Cricetulus griseus Guanine nucleotide-binding protein subunit alpha-11 (I79_013821) [G3HSI8]

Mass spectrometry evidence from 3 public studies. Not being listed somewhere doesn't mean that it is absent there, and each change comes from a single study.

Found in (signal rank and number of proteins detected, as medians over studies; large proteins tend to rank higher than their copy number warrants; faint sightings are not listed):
  CHO-K1GS cells  rank 1700 of 4700 (1 study)
  CHO-K1 cells  rank 1800 of 5000 (2 studies, 1500 to 2100)

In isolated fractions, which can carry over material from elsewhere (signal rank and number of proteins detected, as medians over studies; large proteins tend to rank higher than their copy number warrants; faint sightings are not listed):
  CHO cells, subcellular fractions pooled  rank 1100 of 4600 (1 study)